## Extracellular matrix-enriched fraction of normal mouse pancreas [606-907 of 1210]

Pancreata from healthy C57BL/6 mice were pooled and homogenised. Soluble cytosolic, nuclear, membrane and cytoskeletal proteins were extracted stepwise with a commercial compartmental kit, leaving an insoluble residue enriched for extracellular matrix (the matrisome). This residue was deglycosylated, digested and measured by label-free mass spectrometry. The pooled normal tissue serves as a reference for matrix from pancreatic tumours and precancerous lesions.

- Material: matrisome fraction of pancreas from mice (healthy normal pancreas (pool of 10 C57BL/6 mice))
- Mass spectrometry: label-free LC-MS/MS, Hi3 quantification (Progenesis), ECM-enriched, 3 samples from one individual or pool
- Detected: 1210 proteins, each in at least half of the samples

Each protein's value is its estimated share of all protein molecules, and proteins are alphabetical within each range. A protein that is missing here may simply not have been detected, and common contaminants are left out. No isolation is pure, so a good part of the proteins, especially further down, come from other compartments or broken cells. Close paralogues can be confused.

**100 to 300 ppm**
- Abcd3 ATP-binding cassette sub-family D member 3 [P55096]
- Acad9 Complex I assembly factor ACAD9, mitochondrial [Q8JZN5]
- Acads Short-chain specific acyl-CoA dehydrogenase, mitochondrial [Q07417]
- Acadvl Very long-chain specific acyl-CoA dehydrogenase, mitochondrial [P50544]
- Acot7 Cytosolic acyl coenzyme A thioester hydrolase [Q91V12]
- Acsl4 Long-chain-fatty-acid--CoA ligase 4 [Q9QUJ7]
- Adamtsl1 ADAMTS-like protein 1 [Q8BLI0]
- Afg3l2/Ank2 Mitochondrial inner membrane m-AAA protease component AFG3L2 [Q8JZQ2]
- Ahcy/Ahcyl1 Adenosylhomocysteinase [P50247]
- Akr1a1/Akr1e2 Aldo-keto reductase family 1 member A1 [Q9JII6]
- Aldoa/Aldob Fructose-bisphosphate aldolase A [P05064]
- Anp32b Acidic leucine-rich nuclear phosphoprotein 32 family member B [Q9EST5]
- Anxa4 Annexin A4 [P97429]
- Anxa7 Annexin A7 [Q07076]
- Arhgdia Rho GDP-dissociation inhibitor 1 [Q99PT1]
- Arl8b ADP-ribosylation factor-like protein 8B [Q9CQW2]
- Asph Aspartyl/asparaginyl beta-hydroxylase [Q8BSY0]
- Aspn Asporin [Q99MQ4]
- Atp1b1 Sodium/potassium-transporting ATPase subunit beta-1 [P14094]
- Bag3 BAG family molecular chaperone regulator 3 [Q9JLV1]
- Capn1 Calpain-1 catalytic subunit [O35350]
- Capza2/Capza1 F-actin-capping protein subunit alpha-2 [P47754]
- Cfh Complement factor H [P06909]
- Cnn3 Calponin-3 [Q9DAW9]
- Col18a1 Collagen alpha-1(XVIII) chain [P39061]
- Crabp1 Cellular retinoic acid-binding protein 1 [P62965]
- Csde1 Cold shock domain-containing protein E1 [Q91W50]
- Ctbp1 C-terminal-binding protein 1 [O88712]
- Ctbp2 C-terminal-binding protein 2 [P56546]
- Ctnnb1 Catenin beta-1 [Q02248]
- Ddx6 Probable ATP-dependent RNA helicase DDX6 [P54823]
- Dhrs1 Dehydrogenase/reductase SDR family member 1 [Q99L04]
- Dnaja2 DnaJ homolog subfamily A member 2 [Q9QYJ0]
- Dpysl3 Dihydropyrimidinase-related protein 3 [Q62188]
- Eef1d Elongation factor 1-delta [P57776]
- Ehd1 EH domain-containing protein 1 [Q9WVK4]
- Eif3a Eukaryotic translation initiation factor 3 subunit A [P23116]
- Eif4a3 Eukaryotic initiation factor 4A-III [Q91VC3]
- Elane Neutrophil elastase [Q3UP87]
- Epb42 Protein 4.2 [P49222]
- Esyt1 Extended synaptotagmin-1 [Q3U7R1]
- Etf1 Eukaryotic peptide chain release factor subunit 1 [Q8BWY3]
- F2 Prothrombin [P19221]
- Fam129b Niban-like protein 1 [NIBL1_MOUSE]
- Farsb Phenylalanine--tRNA ligase beta subunit [Q9WUA2]
- Fermt2 Fermitin family homolog 2 [Q8CIB5]
- Fmnl1/Fmnl2 Formin-like protein 1 [Q9JL26]
- Galk1 Galactokinase [Q9R0N0]
- Gcn1 Stalled ribosome sensor GCN1 [E9PVA8]
- Gfpt1/Gfpt2 Glutamine--fructose-6-phosphate aminotransferase [isomerizing] 1 [P47856]
- Ggt1 Glutathione hydrolase 1 proenzyme [Q60928]
- Gpx1 Glutathione peroxidase 1 [P11352]
- Gpx3 Glutathione peroxidase 3 [P46412]
- Gpx4 Phospholipid hydroperoxide glutathione peroxidase, mitochondrial [GPX41_MOUSE]
- Gsn Gelsolin [P13020]
- Hnrnpa0 Heterogeneous nuclear ribonucleoprotein A0 [Q9CX86]
- Hnrnpf Heterogeneous nuclear ribonucleoprotein F [Q9Z2X1]
- Ighm Immunoglobulin heavy constant mu [P01872]
- Iqgap2 Ras GTPase-activating-like protein IQGAP2 [Q3UQ44]
- Itgam Integrin alpha-M [P05555]
- Kars1 Lysine--tRNA ligase [Q99MN1]
- Khsrp Far upstream element-binding protein 2 [Q3U0V1]
- Lasp1 LIM and SH3 domain protein 1 [Q61792]
- Lbr Delta(14)-sterol reductase LBR [Q3U9G9]
- Lman2 Vesicular integral-membrane protein VIP36 [Q9DBH5]
- Lonp1 Lon protease homolog, mitochondrial [Q8CGK3]
- Lrpprc Leucine-rich PPR motif-containing protein, mitochondrial [Q6PB66]
- Ltbp2 Latent-transforming growth factor beta-binding protein 2 [O08999]
- Magoh Protein mago nashi homolog [P61327]
- Man2a1 Alpha-mannosidase 2 [P27046]
- Mat2b Methionine adenosyltransferase 2 subunit beta [Q99LB6]
- Mcm2 DNA replication licensing factor MCM2 [P97310]
- Mta2 Metastasis-associated protein MTA2 [Q9R190]
- Mtarc2 Mitochondrial amidoxime reducing component 2 [Q922Q1]
- Mug1 Murinoglobulin-1 [P28665]
- Mvp Major vault protein [Q9EQK5]
- Myl6 Myosin light polypeptide 6 [Q60605]
- Nars1 Asparagine--tRNA ligase, cytoplasmic [Q8BP47]
- Ncam1 Neural cell adhesion molecule 1 [P13595]
- Ncf2 Neutrophil cytosol factor 2 [O70145]
- Ndufs7 NADH dehydrogenase [ubiquinone] iron-sulfur protein 7, mitochondrial [Q9DC70]
- Nomo1 BOS complex subunit NOMO1 [Q6GQT9]
- Npepps Puromycin-sensitive aminopeptidase [Q11011]
- Npm3 Nucleoplasmin-3 [Q9CPP0]
- Ogdh 2-oxoglutarate dehydrogenase complex component E1 [Q60597]
- Otub1 Ubiquitin thioesterase OTUB1 [Q7TQI3]
- Palld/Mypn Palladin [Q9ET54]
- Pdcd6ip Programmed cell death 6-interacting protein [Q9WU78]
- Pdia2 Protein disulfide-isomerase A2 [D3Z6P0]
- Plpp3 Phospholipid phosphatase 3 [Q99JY8]
- Ppa1 Inorganic pyrophosphatase [Q9D819]
- Ppp1ca Serine/threonine-protein phosphatase PP1-alpha catalytic subunit [P62137]
- Prkaa1 5'-AMP-activated protein kinase catalytic subunit alpha-1 [Q5EG47]
- Prkcd Protein kinase C delta type [P28867]
- Prune Protein prune homolog [PRUNE_MOUSE]
- Psmc6 26S proteasome regulatory subunit 10B [P62334]
- Psme1 Proteasome activator complex subunit 1 [P97371]
- Pygb Glycogen phosphorylase, brain form [Q8CI94]
- Pzp Pregnancy zone protein [Q61838]
- Rab10/Rab13 Ras-related protein Rab-10 [P61027]
- Rangap1 Ran GTPase-activating protein 1 [P46061]
- Rars1 Arginine--tRNA ligase, cytoplasmic [Q9D0I9]
- Rpl29 Large ribosomal subunit protein eL29 [P47915]
- Rps21 Small ribosomal subunit protein eS21 [Q9CQR2]
- Rps5 Small ribosomal subunit protein uS7 [P97461]
- Sacm1l Phosphatidylinositol-3-phosphatase SAC1 [Q9EP69]
- Samhd1 Deoxynucleoside triphosphate triphosphohydrolase SAMHD1 [Q60710]
- Samm50 Sorting and assembly machinery component 50 homolog [Q8BGH2]
- Sars1 Serine--tRNA ligase, cytoplasmic [P26638]
- Scarb2 Lysosome membrane protein 2 [O35114]
- Sec11c Signal peptidase complex catalytic subunit SEC11C [Q9D8V7]
- Sec62 Translocation protein SEC62 [Q8BU14]
- Septin11/Septin6/Septin8/… Septin-11 [Q8C1B7]
- Serpina1a Alpha-1-antitrypsin 1-1 [P07758]
- Serpina3n/Serpina3c Serine protease inhibitor A3N [Q91WP6]
- Sf3b3 Splicing factor 3B subunit 3 [Q921M3]
- Sfpq Splicing factor, proline- and glutamine-rich [Q8VIJ6]
- Sh3gl1 Endophilin-A2 [Q62419]
- Shmt1 Serine hydroxymethyltransferase, cytosolic [P50431]
- Slc4a1 Band 3 anion transport protein [P04919]
- Snx2 Sorting nexin-2 [Q9CWK8]
- Snx9 Sorting nexin-9 [Q91VH2]
- Spr Sepiapterin reductase [Q64105]
- Srsf6 Serine/arginine-rich splicing factor 6 [Q3TWW8]
- Suclg1 Succinate--CoA ligase [ADP/GDP-forming] subunit alpha, mitochondrial [Q9WUM5]
- Sycn Syncollin [Q8VCK7]
- Thbs2 Thrombospondin-2 [Q03350]
- Tm9sf4 Transmembrane 9 superfamily member 4 [Q8BH24]
- Tmpo Lamina-associated polypeptide 2, isoforms beta/delta/epsilon/gamma [Q61029]
- Tmx1 Thioredoxin-related transmembrane protein 1 [Q8VBT0]
- Tpr Nucleoprotein TPR [F6ZDS4]
- Tspan8 Tetraspanin-8 [Q8R3G9]
- Txnl1 Thioredoxin-like protein 1 [Q8CDN6]
- U2af2 Splicing factor U2AF 65 kDa subunit [P26369]
- Uba6 Ubiquitin-like modifier-activating enzyme 6 [Q8C7R4]
- Ugt1a1 UDP-glucuronosyltransferase 1A1 [Q63886]
- Umps Uridine 5'-monophosphate synthase [P13439]
- Uqcrfs1 Cytochrome b-c1 complex subunit Rieske, mitochondrial [Q9CR68]
- Vapa Vesicle-associated membrane protein-associated protein A [Q9WV55]
- Vcan Versican core protein [Q62059]
- Vil1 Villin-1 [Q62468]
- Ywhah 14-3-3 protein eta [P68510]

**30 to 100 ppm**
- Aars1 Alanine--tRNA ligase, cytoplasmic [Q8BGQ7]
- Abce1 ATP-binding cassette sub-family E member 1 [P61222]
- Acin1 Apoptotic chromatin condensation inducer in the nucleus [Q9JIX8]
- Actbl2 Beta-actin-like protein 2 [Q8BFZ3]
- Actr2 Actin-related protein 2 [P61161]
- Aldh1l1 Cytosolic 10-formyltetrahydrofolate dehydrogenase [Q8R0Y6]
- Anpep Aminopeptidase N [P97449]
- Anxa10 Annexin A10 [Q9QZ10]
- Anxa3 Annexin A3 [O35639]
- Ap1b1 AP-1 complex subunit beta-1 [O35643]
- Aprt Adenine phosphoribosyltransferase [P08030]
- Arfgap3 ADP-ribosylation factor GTPase-activating protein 3 [Q9D8S3]
- Arhgef2 Rho guanine nucleotide exchange factor 2 [Q60875]
- Arpc2 Actin-related protein 2/3 complex subunit 2 [Q9CVB6]
- Ass1 Argininosuccinate synthase [P16460]
- Atp5me ATP synthase F(0) complex subunit e, mitochondrial [Q06185]
- Atp6v0a1 V-type proton ATPase 116 kDa subunit a 1 [Q9Z1G4]
- Atxn10 Ataxin-10 [P28658]
- Bag6 Large proline-rich protein BAG6 [Q9Z1R2]
- Bdh1 D-beta-hydroxybutyrate dehydrogenase, mitochondrial [Q80XN0]
- Brix1 Ribosome biogenesis protein BRX1 homolog [Q9DCA5]
- Bsg Basigin [P18572]
- Capn2 Calpain-2 catalytic subunit [O08529]
- Cdk1/Blk Cyclin-dependent kinase 1 [P11440]
- Cds2 Phosphatidate cytidylyltransferase 2 [Q99L43]
- Cenpv Centromere protein V [Q9CXS4]
- Cgnl1 Cingulin-like protein 1 [Q6AW69]
- Ckap5 Cytoskeleton-associated protein 5 [A2AGT5]
- Clca1 Calcium-activated chloride channel regulator 1 [Q9D7Z6]
- Cpne1 Copine-1 [Q8C166]
- Cse1l Exportin-2 [Q9ERK4]
- Ctsd Cathepsin D [P18242]
- Cul5 Cullin-5 [Q9D5V5]
- Cyfip1/Cyfip2 Cytoplasmic FMR1-interacting protein 1 [Q7TMB8]
- Ddx21 Nucleolar RNA helicase 2 [Q9JIK5]
- Dlat Dihydrolipoyllysine-residue acetyltransferase component of pyruvate dehydrogenase complex, mitochondrial [Q8BMF4]
- Dnm1l Dynamin-1-like protein [Q8K1M6]
- Dync1li1 Cytoplasmic dynein 1 light intermediate chain 1 [Q8R1Q8]
- Edc4 Enhancer of mRNA-decapping protein 4 [Q3UJB9]
- Eif3b Eukaryotic translation initiation factor 3 subunit B [Q8JZQ9]
- Elavl1 ELAV-like protein 1 [P70372]
- Ephx1 Epoxide hydrolase 1 [Q9D379]
- Erlin2/Erlin1 Erlin-2 [Q8BFZ9]
- Esd S-formylglutathione hydrolase [Q9R0P3]
- Etfb Electron transfer flavoprotein subunit beta [Q9DCW4]
- Fam129a Protein Niban [NIBAN_MOUSE]
- Fh Fumarate hydratase, mitochondrial [P97807]
- Gc Vitamin D-binding protein [P21614]
- Gcat 2-amino-3-ketobutyrate coenzyme A ligase, mitochondrial [O88986]
- Gls Glutaminase kidney isoform, mitochondrial [D3Z7P3]
- Gmps GMP synthase [glutamine-hydrolyzing] [Q3THK7]
- Gnb1/Gnb3/Gnb4 Guanine nucleotide-binding protein G(I)/G(S)/G(T) subunit beta-1 [P62874]
- Gorasp2 Golgi reassembly-stacking protein 2 [Q99JX3]
- Gsr Glutathione reductase, mitochondrial [P47791]
- Hadha Trifunctional enzyme subunit alpha, mitochondrial [Q8BMS1]
- Hbb-b2 Hemoglobin subunit beta-2 [P02089]
- Hint1 Adenosine 5'-monophosphoramidase HINT1 [P70349]
- Hmcn2 Hemicentin-2 [A2AJ76]
- Hnrnpll Heterogeneous nuclear ribonucleoprotein L-like [Q921F4]
- Hsd11b1 11-beta-hydroxysteroid dehydrogenase 1 [P50172]
- Iars1 Isoleucine--tRNA ligase, cytoplasmic [Q8BU30]
- Idh3g Isocitrate dehydrogenase [NAD] subunit gamma 1, mitochondrial [P70404]
- Igf2bp2 Insulin-like growth factor 2 mRNA-binding protein 2 [Q5SF07]
- Ilf2 Interleukin enhancer-binding factor 2 [Q9CXY6]
- Impdh2 Inosine-5'-monophosphate dehydrogenase 2 [P24547]
- Ipo7 Importin-7 [Q9EPL8]
- Irgm1 Immunity-related GTPase family M protein 1 [Q60766]
- Kdelr1/Kdelr3 ER lumen protein-retaining receptor 1 [Q99JH8]
- Kif2a Kinesin-like protein KIF2A [P28740]
- Klc1 Kinesin light chain 1 [O88447]
- Kpna3/Kpna4 Importin subunit alpha-4 [O35344]
- Ktn1 Kinectin [Q61595]
- Lamc2 Laminin subunit gamma-2 [Q61092]
- Lgals2 Galectin-2 [Q9CQW5]
- Lman1 Protein ERGIC-53 [Q9D0F3]
- Lmnb2 Lamin-B2 [P21619]
- Lox Protein-lysine 6-oxidase [P28301]
- Ltbp3 Latent-transforming growth factor beta-binding protein 3 [Q61810]
- Ltbp4 Latent-transforming growth factor beta-binding protein 4 [Q8K4G1]
- Macf1 Microtubule-actin cross-linking factor 1, isoforms 1/2/3/4 [Q9QXZ0]
- Mars1 Methionine--tRNA ligase, cytoplasmic [Q68FL6]
- Me2/Me3 NAD-dependent malic enzyme, mitochondrial [Q99KE1]
- Mmrn1 Multimerin-1 [B2RPV6]
- Mpdu1 Mannose-P-dolichol utilization defect 1 protein [Q9R0Q9]
- Mpp1 55 kDa erythrocyte membrane protein [P70290]
- Mtdh Protein LYRIC [Q80WJ7]
- Myef2 Myelin expression factor 2 [Q8C854]
- Myo1e/Myo1f Unconventional myosin-Ie [E9Q634]
- Ncf4 Neutrophil cytosol factor 4 [P97369]
- Ndufa13 NADH dehydrogenase [ubiquinone] 1 alpha subcomplex subunit 13 [Q9ERS2]
- Nid2 Nidogen-2 [O88322]
- Npnt Nephronectin [Q91V88]
- Oxsr1 Serine/threonine-protein kinase OSR1 [Q6P9R2]
- P10404 MLV-related proviral Env polyprotein
- Pa2g4 Proliferation-associated protein 2G4 [P50580]
- Pafah1b3 Platelet-activating factor acetylhydrolase IB subunit alpha1 [Q61205]
- Pcolce Procollagen C-endopeptidase enhancer 1 [Q61398]
- Pdlim1 PDZ and LIM domain protein 1 [O70400]
- Pdlim7 PDZ and LIM domain protein 7 [Q3TJD7]
- Pdxdc1 Pyridoxal-dependent decarboxylase domain-containing protein 1 [Q99K01]
- Pgam1 Phosphoglycerate mutase 1 [Q9DBJ1]
- Pitrm1 Presequence protease, mitochondrial [Q8K411]
- Plek Pleckstrin [Q9JHK5]
- Plekho2 Pleckstrin homology domain-containing family O member 2 [Q8K124]
- Plscr1 Phospholipid scramblase 1 [Q9JJ00]
- Pml Protein PML [Q60953]
- Pnliprp2 Pancreatic lipase-related protein 2 [P17892]
- Pof1b Protein POF1B [Q8K4L4]
- Ppp1cb Serine/threonine-protein phosphatase PP1-beta catalytic subunit [P62141]
- Ppp2ca Serine/threonine-protein phosphatase 2A catalytic subunit alpha isoform [P63330]
- Prdx5 Peroxiredoxin-5, mitochondrial [P99029]
- Psma6 Proteasome subunit alpha type-6 [Q9QUM9]
- Psmc2 26S proteasome regulatory subunit 7 [P46471]
- Psmd12 26S proteasome non-ATPase regulatory subunit 12 [Q9D8W5]
- Psmd2 26S proteasome non-ATPase regulatory subunit 2 [Q8VDM4]
- Pygl/Pygm Glycogen phosphorylase, liver form [Q9ET01]
- Rab3d/Rab3a Ras-related protein Rab-3D [P35276]
- Rab6a Ras-related protein Rab-6A [P35279]
- Rai14 Ankycorbin [Q9EP71]
- Raly RNA-binding protein Raly [Q64012]
- Rdh11 Retinol dehydrogenase 11 [Q9QYF1]
- Rhog Rho-related GTP-binding protein RhoG [P84096]
- Ripk1 Receptor-interacting serine/threonine-protein kinase 1 [Q60855]
- Rnf213 E3 ubiquitin-protein ligase RNF213 [E9Q555]
- Rpl22l1 Ribosomal protein eL22-like 1 [Q9D7S7]
- Rtn4 Reticulon-4 [Q99P72]
- Ruvbl2 RuvB-like 2 [Q9WTM5]
- Sart3 Spliceosome associated factor 3, U4/U6 recycling protein [Q9JLI8]
- Sdhb Succinate dehydrogenase [ubiquinone] iron-sulfur subunit, mitochondrial [Q9CQA3]
- Selenbp1 Methanethiol oxidase [P17563]
- Serpinc1 Antithrombin-III [P32261]
- Slc25a12 Calcium-binding mitochondrial carrier protein Aralar1 [CMC1_MOUSE]
- Smarca5/Smarca1 SWI/SNF-related matrix-associated actin-dependent regulator of chromatin subfamily A member 5 [Q91ZW3]
- Smpd4 Sphingomyelin phosphodiesterase 4 [Q6ZPR5]
- Snrpb Small nuclear ribonucleoprotein-associated protein B [P27048]
- Snrpd1 Small nuclear ribonucleoprotein Sm D1 [P62315]
- Snrpd2 Small nuclear ribonucleoprotein Sm D2 [P62317]
- Sntb2 Beta-2-syntrophin [Q61235]
- Sptb Spectrin beta chain, erythrocytic [P15508]
- Src Proto-oncogene tyrosine-protein kinase Src [P05480]
- Srrm2 Serine/arginine repetitive matrix protein 2 [Q8BTI8]
- Ssb Lupus La protein homolog [P32067]
- St13 Hsc70-interacting protein [Q99L47]
- Sympk Symplekin [Q80X82]
- Syne3 Nesprin-3 [Q4FZC9]
- Tagln Transgelin [P37804]
- Tbc1d15 TBC1 domain family member 15 [Q9CXF4]
- Timm50 Mitochondrial import inner membrane translocase subunit TIM50 [Q9D880]
- Tjp2 Tight junction protein 2 [Q9Z0U1]
- Tomm70 Mitochondrial import receptor subunit TOM70 [Q9CZW5]
- Tubb1 Tubulin beta-1 chain [A2AQ07]
- Tubb2a Tubulin beta-2A chain [Q7TMM9]
- Txnrd1 Thioredoxin reductase 1, cytoplasmic [Q9JMH6]
- Uba2 SUMO-activating enzyme subunit 2 [Q9Z1F9]
- Vill Villin-like protein [Q91YD6]
- Vwa5a von Willebrand factor A domain-containing protein 5A [Q99KC8]
- Wars1 Tryptophan--tRNA ligase, cytoplasmic [P32921]
- Wasf2 Actin-binding protein WASF2 [Q8BH43]
- Wnk1/Wnk2 Serine/threonine-protein kinase WNK1 [P83741]
- Xpo1 Exportin-1 [Q6P5F9]